# Uncharacterized protein (MUC16), Bos taurus

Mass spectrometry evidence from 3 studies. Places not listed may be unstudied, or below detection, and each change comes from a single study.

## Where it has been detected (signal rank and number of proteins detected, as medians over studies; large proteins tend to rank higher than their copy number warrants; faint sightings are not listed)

- kefir (microbial community with Bos taurus); #160 of 390 (1 study)
- milk; #180 of 410 (2 studies, 120 to 240)
- milk (Bos mutus with Bos taurus); #280 of 410 (1 study)
- Brie cheese (microbial community with Bos taurus); #790 of 1400 (1 study)

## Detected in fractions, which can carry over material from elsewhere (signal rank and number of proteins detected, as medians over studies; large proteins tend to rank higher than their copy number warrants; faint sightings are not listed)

- milk, extracellular vesicles; #57 of 490 (1 study)